Apip Methylthioribulose-1-phosphate dehydratase, Rattus norvegicus

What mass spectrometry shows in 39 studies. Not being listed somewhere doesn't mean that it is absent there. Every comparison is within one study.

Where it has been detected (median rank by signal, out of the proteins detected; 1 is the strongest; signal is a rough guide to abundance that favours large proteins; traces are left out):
• PC12 cells: no. 220 of 3900 (1 study)
• NR8383 cells: no. 1400 of 6000 (1 study)
• nucleus accumbens: no. 1600 of 5900 (2 studies, 1100 to 2200)
• cultured neuronal cells: no. 1900 of 6300 (1 study)
• skeletal muscle: no. 1600 of 3400 (1 study)
• submandibular gland: no. 2000 of 4700 (1 study)
• trigeminal ganglion: no. 2200 of 4800 (1 study)
• neurointermediate lobe of pituitary: no. 2700 of 7400 (2 studies, 2200 to 3300)
• heart left ventricle: no. 1800 of 3300 (3 studies, 1400 to 2700)
• cerebral cortex: no. 2100 of 3900 (1 study)
• left ventricle: no. 2500 of 5400 (1 study)
• left atrium: no. 2600 of 5600 (1 study)
• cerebellar white matter: no. 2500 of 4900 (1 study)
• right atrium: no. 2700 of 5700 (1 study)
• hippocampus: no. 2800 of 6400 (4 studies, 1900 to 4000)
• right ventricle: no. 2700 of 5300 (1 study)
• thymus: no. 2300 of 3800 (1 study)
• kidney: no. 3200 of 7300 (3 studies, 2700 to 4100)
• liver: no. 2400 of 4000 (4 studies, 1500 to 3800)
• brain: no. 2900 of 5700 (2 studies, 2200 to 3600)
• lung: no. 3400 of 7600 (2 studies, 3200 to 3600)
• astrocytes: no. 2500 of 3700 (1 study)
• heart: no. 2800 of 4600 (5 studies, 1600 to 4100)
• INS-1 cells: no. 3100 of 5000 (1 study)
• kidney tubules: no. 3400 of 5900 (1 study)
• INS-1E cells: no. 4600 of 10000 (1 study)
• frontal cortex: no. 3900 of 6700 (1 study)
• bone marrow mesenchymal stromal cells: no. 4400 of 7300 (1 study)

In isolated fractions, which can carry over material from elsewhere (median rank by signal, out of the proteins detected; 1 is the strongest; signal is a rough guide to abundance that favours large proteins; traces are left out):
• brain, synaptic vesicles: no. 460 of 2300 (2 studies, 250 to 670)

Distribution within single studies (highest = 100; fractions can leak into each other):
• skeletal muscle 100, kidney 50, lung 37, testis 22
• fractions of INS-1E cells: cytoplasm 100, whole 35, nucleus 6, membranes 3

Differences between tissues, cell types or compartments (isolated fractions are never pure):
• synaptic vesicle fraction vs synaptosome fraction [Rattus norvegicus brain]: 36x higher (n=3)
• cytoplasm vs total lysate [Rattus norvegicus INS-1E cells]: 2.1x higher (n=3)
• membrane fraction vs total lysate [Rattus norvegicus INS-1E cells]: 14x lower (n=3)
• nucleus vs total lysate [Rattus norvegicus INS-1E cells]: 6x lower (n=3)
• leg muscle vs kidney [Rattus norvegicus]: 2.1x higher (n=4)
• testis vs kidney [Rattus norvegicus]: 2.2x lower (n=4)